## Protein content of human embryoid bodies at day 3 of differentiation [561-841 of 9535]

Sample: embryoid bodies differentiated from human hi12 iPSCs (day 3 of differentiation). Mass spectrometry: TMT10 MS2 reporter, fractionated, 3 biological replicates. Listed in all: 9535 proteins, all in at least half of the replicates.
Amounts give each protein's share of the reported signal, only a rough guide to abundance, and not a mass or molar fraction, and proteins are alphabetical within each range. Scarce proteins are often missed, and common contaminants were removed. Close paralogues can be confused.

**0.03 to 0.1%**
ABCE1 (ATP-binding cassette sub-family E member 1); ACAA2 (3-ketoacyl-CoA thiolase, mitochondrial); ACAT1 (Acetyl-CoA acetyltransferase, mitochondrial); ACSL3 (Fatty acid CoA ligase Acsl3); AIFM1 (Apoptosis-inducing factor 1, mitochondrial); ALDH4A1 (Delta-1-pyrroline-5-carboxylate dehydrogenase, mitochondrial); ANKRD17 (Ankyrin repeat domain-containing protein 17); ANXA5 (Annexin A5); AP2A1 (AP-2 complex subunit alpha-1); APEH (Acylamino-acid-releasing enzyme); ARID1A (AT-rich interactive domain-containing protein 1A); ARPC1A (Actin related protein 2/3 complex subunit 1A); ASNS (Asparagine synthetase [glutamine-hydrolyzing]); ATP13A1 (Endoplasmic reticulum transmembrane helix translocase); ATXN2L (Ataxin-2-like protein); BCAP31 (B-cell receptor-associated protein 31); BCLAF1 (Bcl-2-associated transcription factor 1); BTF3 (Transcription factor BTF3); BUB1B (Mitotic checkpoint serine/threonine-protein kinase BUB1 beta); BZW1 (eIF5-mimic protein 2); CACYBP (Calcyclin-binding protein); CAPZB (F-actin-capping protein subunit beta); CCDC47 (PAT complex subunit CCDC47); CD2AP (CD2-associated protein); CEP170 (Centrosomal protein of 170 kDa); CHAMP1 (Chromosome alignment-maintaining phosphoprotein 1); CIP2A (Protein CIP2A); CKB (Creatine kinase B-type); CLASP1 (CLIP-associating protein 1).
CLASP2 (CLIP-associating protein 1); CLIC4 (Chloride intracellular channel protein 4); CNN2 (Calponin-2); CNN3 (Calponin-3); COPB1 (Coatomer subunit beta); COPG2 (Coatomer subunit gamma-2); CTNND1 (Catenin delta-1); CTSC (Dipeptidyl peptidase 1); CUL3 (Cullin-3); CUL4B (Cullin-4B); DCTN1 (Dynactin subunit 1); DDX10 (Probable ATP-dependent RNA helicase DDX10); DDX19A (ATP-dependent RNA helicase DDX19A); DDX42 (ATP-dependent RNA helicase DDX42); DDX50 (ATP-dependent RNA helicase DDX50); DHX36 (ATP-dependent DNA/RNA helicase DHX36); DIS3 (Exosome complex exonuclease RRP44); DKC1 (H/ACA ribonucleoprotein complex subunit DKC1); DLD (Dihydrolipoyl dehydrogenase, mitochondrial); DLGAP5 (Disks large-associated protein 5); EHMT2 (Histone-lysine N-methyltransferase EHMT2); EIF3D (Eukaryotic translation initiation factor 3 subunit D); EIF3L (Eukaryotic translation initiation factor 3 subunit L); EIF4G3 (Eukaryotic translation initiation factor 4 gamma 3); EIF5 (Eukaryotic translation initiation factor 5); ELP1 (Elongator complex protein 1); EML4 (Echinoderm microtubule-associated protein-like 4); ENAH (Protein enabled homolog); ESYT1 (Extended synaptotagmin-1).
FANCD2 (Fanconi anemia group D2 protein); FANCI (Fanconi anemia group I protein); FLII (Protein flightless-1 homolog); FTSJ3 (pre-rRNA 2'-O-ribose RNA methyltransferase FTSJ3); G3BP1 (Ras GTPase-activating protein-binding protein 1); GCC2 (GRIP and coiled-coil domain-containing protein 2); GLDC (Glycine dehydrogenase (decarboxylating), mitochondrial); GNL2 (Nucleolar GTP-binding protein 2); GNL3 (Guanine nucleotide-binding protein-like 3); GPD2 (Glycerol-3-phosphate dehydrogenase, mitochondrial); GSPT2 (Eukaryotic peptide chain release factor GTP-binding subunit ERF3B); HADHB (Trifunctional enzyme subunit beta, mitochondrial); HIP1 (Huntingtin-interacting protein 1); HMGB2 (High mobility group protein B2); HNRNPAB (Heterogeneous nuclear ribonucleoprotein A/B); HNRNPH3 (Heterogeneous nuclear ribonucleoprotein H3); HNRNPUL1 (Heterogeneous nuclear ribonucleoprotein U-like protein 1); HNRNPUL2 (Heterogeneous nuclear ribonucleoprotein U-like protein 2); IARS2 (Isoleucine--tRNA ligase, mitochondrial); ITGB1 (Integrin beta-1); JUP (Junction plakoglobin); KDM3B (Lysine-specific demethylase 3B); LAMA1 (Laminin subunit alpha-1); LETM1 (Mitochondrial proton/calcium exchanger protein); LTA4H (Leukotriene A-4 hydrolase); MAT2A (S-adenosylmethionine synthase isoform type-2); MFGE8 (Lactadherin); MTHFD1L (Monofunctional C1-tetrahydrofolate synthase, mitochondrial); MYO18A (Unconventional myosin-XVIIIa).
MYO1E (Unconventional myosin-Ie); MYO6 (Unconventional myosin-VI); NOL11 (Nucleolar protein 11); NOL6 (Nucleolar protein 6); NSD1 (Histone-lysine N-methyltransferase, H3 lysine-36 specific); NUP107 (Nuclear pore complex protein Nup107); OGDH (2-oxoglutarate dehydrogenase complex component E1); OPA1 (Dynamin-like GTPase OPA1, mitochondrial); PABPC4 (Polyadenylate-binding protein 4); PARK7 (Parkinson disease protein 7); PCK2 (Phosphoenolpyruvate carboxykinase [GTP], mitochondrial); PDHA1 (Pyruvate dehydrogenase E1 component subunit alpha, somatic form, mitochondrial); PDIA6 (Protein disulfide-isomerase A6); PEBP1 (Phosphatidylethanolamine-binding protein 1); PHB1 (Prohibitin 1); PLAA (Phospholipase A-2-activating protein); PODXL (Podocalyxin); POLA1 (DNA polymerase alpha catalytic subunit); PPL (Periplakin); PRDX3 (Thioredoxin-dependent peroxide reductase, mitochondrial); PRPF19 (Pre-mRNA-processing factor 19); PRPF40A (Pre-mRNA-processing factor 40 homolog A); PRRC2A (Protein PRRC2A); PSMA4 (Proteasome subunit alpha type-4); PSMC4 (26S proteasome regulatory subunit 6B); PSMD12 (26S proteasome non-ATPase regulatory subunit 12); PSMD13 (26S proteasome non-ATPase regulatory subunit 13); PTGES3 (Prostaglandin E synthase 3); PUF60 (Poly(U)-binding-splicing factor PUF60).
PUS7 (Pseudouridylate synthase 7 homolog); PWP2 (Periodic tryptophan protein 2 homolog); RAB1A (Ras-related protein Rab-1A); RAI14 (Ankycorbin); RAN (GTP-binding nuclear protein Ran); RBBP6 (E3 ubiquitin-protein ligase RBBP6); RBM25 (RNA-binding protein 25); RBM39 (RNA-binding protein 39); RECQL (ATP-dependent DNA helicase Q1); RNF20 (E3 ubiquitin-protein ligase BRE1A); RPL10 (Large ribosomal subunit protein uL16); RPL13 (Large ribosomal subunit protein eL13); RPL13A (Large ribosomal subunit protein uL13); RPL15 (Large ribosomal subunit protein eL15); RPL23 (Large ribosomal subunit protein uL14); RPL9 (Large ribosomal subunit protein uL6); RPS12 (Small ribosomal subunit protein eS12); RPS24 (Small ribosomal subunit protein eS24); RPS6 (Small ribosomal subunit protein eS6); RPS8 (Small ribosomal subunit protein eS8); RPS9 (Small ribosomal subunit protein uS4); RTN4 (Reticulon-4); SART1 (U4/U6.U5 tri-snRNP-associated protein 1); SDAD1 (Protein SDA1 homolog); SDHA (Succinate dehydrogenase [ubiquinone] flavoprotein subunit, mitochondrial); SET/SETSIP (Protein SET); SH3PXD2B (SH3 and PX domain-containing protein 2B); SKIC3 (Superkiller complex protein 3); SLC25A3 (Solute carrier family 25 member 3).
SNX2 (Sorting nexin-2); SRP54 (Signal recognition particle subunit SRP54); SRSF1 (Serine/arginine-rich splicing factor 1); STAT1 (Signal transducer and activator of transcription 1-alpha/beta); STRAP (Serine-threonine kinase receptor-associated protein); STT3A (Dolichyl-diphosphooligosaccharide--protein glycosyltransferase subunit STT3A); SUGT1 (Protein SGT1 homolog); TFAM (Transcription factor A, mitochondrial); TIMM44 (Mitochondrial import inner membrane translocase subunit TIM44); TRA2B (Transformer-2 protein homolog beta); TRIM33 (E3 ubiquitin-protein ligase TRIM33); TXNDC5 (Thioredoxin domain-containing protein 5); U2SURP (U2 snRNP-associated SURP motif-containing protein); UBA6 (Ubiquitin-like modifier-activating enzyme 6); UNC45A (Protein unc-45 homolog A); USP10 (Ubiquitin carboxyl-terminal hydrolase 10); USP14 (Ubiquitin carboxyl-terminal hydrolase 14); UTP14A (U3 small nucleolar RNA-associated protein 14 homolog A); WAPL (Wings apart-like protein homolog); WDR3 (WD repeat-containing protein 3); YWHAG (14-3-3 protein gamma); ZMYM3 (Zinc finger MYM-type protein 3).

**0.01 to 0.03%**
ACADVL (Very long-chain specific acyl-CoA dehydrogenase, mitochondrial); ADSL (Adenylosuccinate lyase); AFG2A (ATPase family gene 2 protein homolog A); AGPS (Alkyldihydroxyacetonephosphate synthase, peroxisomal); AGRN (Agrin); AHSA1 (Activator of 90 kDa heat shock protein ATPase homolog 1); ALDH1B1 (Aldehyde dehydrogenase X, mitochondrial); ALDH6A1 (Methylmalonate-semialdehyde/malonate-semialdehyde dehydrogenase [acylating], mitochondrial); ANK3 (Ankyrin-3); AP3B1 (AP-3 complex subunit beta-1); AP3D1 (AP-3 complex subunit delta-1); ATAD3B (ATPase family AAA domain-containing protein 3B); CALU (Calumenin); CARS1 (Cysteine--tRNA ligase, cytoplasmic).
CCDC88A (Girdin); CDCA7L (Cell division cycle-associated 7-like protein); CDK11B (cyclin-dependent kinase); CNDP2 (Cytosolic non-specific dipeptidase); COPG1 (Coatomer subunit gamma-1); CPSF1 (Cleavage and polyadenylation specificity factor subunit 1); CS (Citrate synthase, mitochondrial); CTCF (Transcriptional repressor CTCF); CTR9 (RNA polymerase-associated protein CTR9 homolog); DIDO1 (Death-inducer obliterator 1); DNM2 (Dynamin-2); DPP3 (Dipeptidyl peptidase 3); DPPA4 (Developmental pluripotency-associated protein 4); EDC4 (Enhancer of mRNA-decapping protein 4).
EIF2S1 (Eukaryotic translation initiation factor 2 subunit 1); EIF2S2 (Eukaryotic translation initiation factor 2 subunit 2); ELAC2 (Zinc phosphodiesterase ELAC protein 2); ELP2 (Elongator complex protein 2); EP300 (Histone acetyltransferase p300); ERLIN2 (Erlin-2); FABP5 (Fatty acid-binding protein 5); FARSB (Phenylalanine--tRNA ligase beta subunit); FBL (rRNA 2'-O-methyltransferase fibrillarin); FDFT1 (Squalene synthase); FKBP10 (Peptidyl-prolyl cis-trans isomerase FKBP10); FKBP8 (Peptidyl-prolyl cis-trans isomerase FKBP8); FXR1 (RNA-binding protein FXR1); GALNT7 (N-acetylgalactosaminyltransferase 7).
GFM1 (Elongation factor G, mitochondrial); GIGYF2 (GRB10-interacting GYF protein 2); GTF3C4 (General transcription factor 3C polypeptide 4); IK (Protein Red); ITPR3 (Inositol 1,4,5-trisphosphate-gated calcium channel ITPR3); KIF14 (Kinesin-like protein KIF14); KIF15 (Kinesin-like protein KIF15); KIF5C (Kinesin heavy chain isoform 5C); LAMB2 (Laminin subunit beta-2); LAP3 (Cytosol aminopeptidase); LARS2 (Leucine--tRNA ligase, mitochondrial); LYAR (Cell growth-regulating nucleolar protein); MAGED2 (Melanoma-associated antigen D2); MOV10 (Helicase MOV-10).
MTA2 (Metastasis-associated protein MTA2); NARS1 (Asparagine--tRNA ligase, cytoplasmic); NBAS (NBAS subunit of NRZ tethering complex); NCAPG (Condensin complex subunit 3); NFXL1 (NF-X1-type zinc finger protein NFXL1); NOC2L (Nucleolar complex protein 2 homolog); NSF (Vesicle-fusing ATPase); NUP188 (Nucleoporin NUP188); NUP50 (Nuclear pore complex protein Nup50); OAT (Ornithine aminotransferase, mitochondrial); OGT (UDP-N-acetylglucosamine--peptide N-acetylglucosaminyltransferase 110 kDa subunit); P4HA1 (Prolyl 4-hydroxylase subunit alpha-1); PAFAH1B1 (Platelet-activating factor acetylhydrolase IB subunit beta); PAK2 (Serine/threonine-protein kinase PAK 2).
PAPSS1 (Bifunctional 3'-phosphoadenosine 5'-phosphosulfate synthase 1); PARD3 (Partitioning defective 3 homolog); PDHB (Pyruvate dehydrogenase E1 component subunit beta, mitochondrial); PLEKHA5 (Pleckstrin homology domain-containing family A member 5); POGZ (Pogo transposable element with ZNF domain); POLE (DNA polymerase epsilon catalytic subunit A); PPID (Peptidyl-prolyl cis-trans isomerase D); PPP5C (Serine/threonine-protein phosphatase 5); PREP (Prolyl endopeptidase); PSMD6 (26S proteasome non-ATPase regulatory subunit 6); PTK7 (Inactive tyrosine-protein kinase 7); PTPN13 (Tyrosine-protein phosphatase non-receptor type 13); PTPN23 (Tyrosine-protein phosphatase non-receptor type 23); PYGB (Glycogen phosphorylase, brain form).
RAB3GAP1 (Rab3 GTPase-activating protein catalytic subunit); RANGAP1 (Ran GTPase-activating protein 1); ROCK2 (Rho-associated protein kinase 2); RPAP3 (RNA polymerase II-associated protein 3); RPL12 (Large ribosomal subunit protein uL11); RPL30 (Large ribosomal subunit protein eL30); RPL37A (Large ribosomal subunit protein eL43); RPS10; RPS15A (40S ribosomal protein S15a); RPS23 (Small ribosomal subunit protein uS12); SACM1L (Phosphatidylinositol-3-phosphatase SAC1); SALL4 (Sal-like protein 4); SARS1 (Serine--tRNA ligase, cytoplasmic); SEC31A (Protein transport protein Sec31A).
SEC63 (Translocation protein SEC63 homolog); SIN3A (Paired amphipathic helix protein Sin3a); SRP68 (Signal recognition particle subunit SRP68); SRSF6 (Serine/arginine-rich splicing factor 6); STAU1 (Double-stranded RNA-binding protein Staufen homolog 1); STRBP (Spermatid perinuclear RNA-binding protein); SUCLA2 (Succinate--CoA ligase [ADP-forming] subunit beta, mitochondrial); TPX2 (Targeting protein for Xklp2); TRIP12 (E3 ubiquitin-protein ligase TRIP12); TUBB (Tubulin beta chain); UGDH (UDP-glucose 6-dehydrogenase); UQCRC2 (Cytochrome b-c1 complex subunit 2, mitochondrial); XPO7 (Exportin-7); YTHDC2 (3'-5' RNA helicase YTHDC2).
ZC3HAV1 (Zinc finger CCCH-type containing, antiviral 1); ZNF326 (DBIRD complex subunit ZNF326).